## IFT57, Intraflagellar transport protein 57 homolog in Homo sapiens

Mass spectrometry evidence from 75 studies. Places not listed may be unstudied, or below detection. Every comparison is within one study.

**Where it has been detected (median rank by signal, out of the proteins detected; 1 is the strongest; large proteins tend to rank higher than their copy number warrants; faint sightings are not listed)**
• bronchoalveolar lavage fluid: rank 780 of 4600 (1 study)
• small airway: rank 650 of 2600 (1 study)
• nasal epithelium ALI culture: rank 1200 of 4300 (1 study)
• nasal epithelium ALI culture (Homo sapiens with Severe acute respiratory syndrome coronavirus 2): rank 1300 of 4300 (1 study)
• MO3.13 cells: rank 820 of 1600 (1 study)
• iPSC-derived macrophages: rank 2000 of 9100 (1 study)
• honeycomb cyst airway: rank 1300 of 3500 (1 study)
• lung tumor: rank 2300 of 6800 (2 studies, 1300 to 3400)
• testis: rank 2200 of 5700 (1 study)
• sperm: rank 2200 of 5000 (4 studies, 1800 to 2700)
• HEK293T cells (Homo sapiens with Severe acute respiratory syndrome coronavirus 2): rank 2300 of 5200 (1 study)
• soleus muscle: rank 2900 of 5800 (1 study)
• cerebral organoids: rank 3500 of 7800 (1 study)
• Hs 578T cells: rank 3300 of 5500 (1 study)
• OCI-Ly1 cells: rank 4000 of 7900 (1 study)
• cancer-associated fibroblasts: rank 3600 of 6400 (1 study)
• iPSC-derived midbrain progenitor cells: rank 3700 of 6700 (1 study)
• Huh7 cells: rank 4800 of 11000 (1 study)
• cancer cell lines: rank 3900 of 6600 (1 study)
• HEK293T cells: rank 4300 of 7600 (11 studies, middle half 3600 to 5100)
• HL-60 cells: rank 3800 of 5900 (1 study)
• articular chondrocytes: rank 4500 of 7200 (1 study)
• MD55A3 cells: rank 4700 of 7700 (1 study)
• A549 cells (Homo sapiens with Influenza A virus): rank 5100 of 8800 (2 studies, 4200 to 5900)
• LNCaP cells: rank 4300 of 6300 (1 study)
• lentoid bodies: rank 5100 of 8700 (1 study)
• mesangial cells: rank 4600 of 6800 (1 study)
• PSN1 cells: rank 5400 of 8900 (1 study)
• Flp-In T-REx 293 cells: rank 5200 of 8300 (1 study)
• synovial membrane: rank 4800 of 7000 (1 study)
• HCT116 cells: rank 6000 of 11000 (1 study)
• 22Rv1 cells: rank 5000 of 7300 (1 study)
• A431 cells: rank 5200 of 7900 (1 study)
• SH-SY5Y cells: rank 5500 of 8400 (2 studies, 5200 to 5800)
• HEK293 Flp-In cells: rank 5500 of 8400 (1 study)
• HEK293 cells: rank 5600 of 8700 (5 studies, 4600 to 5800)
• A549 cells: rank 5600 of 8700 (2 studies, 5200 to 6100)
• embryoid bodies: rank 5800 of 9000 (1 study)
• HaCaT cells: rank 5600 of 8400 (1 study)
• RC-K8 cells: rank 5500 of 7800 (1 study)
• foreskin fibroblasts: rank 6200 of 9000 (1 study)
• 1321N1 cells: rank 7000 of 11000 (1 study)
• SK-MEL-28 cells: rank 7200 of 11000 (1 study)
• MDA-MB-468 cells: rank 7300 of 11000 (1 study)
• LS180 cells: rank 7400 of 11000 (1 study)

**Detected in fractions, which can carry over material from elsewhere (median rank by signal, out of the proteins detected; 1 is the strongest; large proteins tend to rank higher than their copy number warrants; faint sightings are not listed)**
• ARPE-19 cells, extracellular vesicles: rank 160 of 1700 (1 study)
• urine, extracellular vesicles: rank 430 of 1500 (1 study)

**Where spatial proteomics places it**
• cytosol: NCI-H2009 cells
• centrosome: HEK293 cells

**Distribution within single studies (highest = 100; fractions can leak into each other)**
• T47D cells 100, CAL-51 cells 98, MDA-MB-157 cells 80, MCF7 cells 68, down to SUM149PT cells 50
• RPMI-8402 cells 100, 380 cells 92, MN-60 cells 91, MHH-CALL-4 cells 87, down to TALL-104 cells 21

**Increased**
• embryoid bodies vs iPSCs, in embryoid bodies differentiated from human hi12 iPSCs vs human hi12 induced pluripotent stem cells: 1.6x (n=3)
• embryoid body differentiation vs undifferentiated stem cells, in embryoid bodies differentiated from human H9 embryonic stem cells vs human H9 embryonic stem cells: 1.4x (n=3)
• AOX expression in COX6B1 knockout vs COX6B1 knockout, in human HEK293 cells: 1.6x (n=3)
• MG132 (from 2 h after infection) vs no MG132, in vaccinia virus infection at 12 h, in human HFFF-TERT fibroblasts: 1.4x (n=3)
• day 8 vs day 0 of neuronal induction, 2D culture, in human ReNcell neural stem cells differentiated into neurons: 1.3x (n=2)
• differentiation for 10 days vs undifferentiated, wild type, in human SH-SY5Y neuroblastoma cells: 1.6x (n=3)

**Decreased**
• prototypic OROV BeAn infection vs mock, in brain organoids derived from human induced pluripotent stem cells: 1.5x (n=3)
• covalent PIN1 inhibitor CL41 vs DMSO, in cultured human cells: 1.5x (n=2)
• STIL vs FOXJ1-negative epithelium, in laser-microdissected epithelial cells from human fallopian tube lesions and high-grade serous carcinoma: 2x (n=8)
• p53 signature vs FOXJ1-negative epithelium, in laser-microdissected epithelial cells from human fallopian tube lesions and high-grade serous carcinoma: 2x (n=5)
• invasive carcinoma vs FOXJ1-negative epithelium, in laser-microdissected epithelial cells from human fallopian tube lesions and high-grade serous carcinoma: 2.1x (n=6)
• DMAG-17 (3 days) vs untreated, in proliferative early-passage human IMR90 lung fibroblasts: 1.8x (n=3)
• day 1 vs day 0 of neuronal differentiation, in H9 human embryonic stem cells differentiating into induced neurons by NGN2 induction: 1.6x (n=2)
• day 2 vs day 0 of neuronal differentiation, in H9 human embryonic stem cells differentiating into induced neurons by NGN2 induction: 1.6x (n=2)
• iPSC 201B7 vs parental dermal fibroblasts, in human induced pluripotent stem cells 201B7 vs human dermal fibroblasts HDF1388 in culture: 2.4x (n=3)
• day 60 vs day 5 of maturation, cTnC D65A mutant, in human iPSC-derived cardiomyocytes: 4.3x (n=3)
• day 4 of differentiation vs day 0 iPSCs, in human Ff-I01 iPSCs differentiated into hepatocyte-like cells in 2D culture: 1.8x (n=2)
• day 7 of differentiation vs day 0 iPSCs, in human Ff-I01 iPSCs differentiated into hepatocyte-like cells in 2D culture: 1.8x (n=3)
• day 11 of differentiation vs day 0 iPSCs, in human Ff-I01 iPSCs differentiated into hepatocyte-like cells in 2D culture: 1.9x (n=3)
• day 13 of differentiation vs day 0 iPSCs, in human Ff-I01 iPSCs differentiated into hepatocyte-like cells in 2D culture: 2.6x (n=3); this study has 2 more such comparisons
• fibrotic honeycomb airways vs fibrotic uninvolved airways, in airway cells laser-microdissected from human lung tissue sections: 1.8x (n=10)
• day 59 duct-like organoids vs day 13 pancreatic progenitors, in pancreatic cells differentiated in vitro from human embryonic stem cell line HUES8: 1.4x (n=3)

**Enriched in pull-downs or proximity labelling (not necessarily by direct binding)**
• LCA5 pull-down vs RAF1 control pull-down, in Cas9 control cells, in Strep/FLAG-tag pull-downs from human HEK293T cells: 2100x (n=4)
• IFT88 pull-down vs RAF1 control pull-down, in Cas9 control cells, in Strep/FLAG-tag pull-downs from human HEK293T cells: 39x (n=4)
• LCA5 pull-down vs RAF1 control pull-down, in TTC30B knockout cells, in Strep/FLAG-tag pull-downs from human HEK293T cells: 1500x (n=4)
• LCA5 pull-down vs RAF1 control pull-down, in TTC30A/B double knockout cells, in Strep/FLAG-tag pull-downs from human HEK293T cells: 1000x (n=4)
• IFT88 pull-down vs RAF1 control pull-down, in TTC30A/B double knockout cells, in Strep/FLAG-tag pull-downs from human HEK293T cells: 32x (n=4)

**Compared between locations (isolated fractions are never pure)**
• FOXJ1-positive vs FOXJ1-negative epithelium, in laser-microdissected epithelial cells from human fallopian tube lesions and high-grade serous carcinoma: 3x higher (n=25)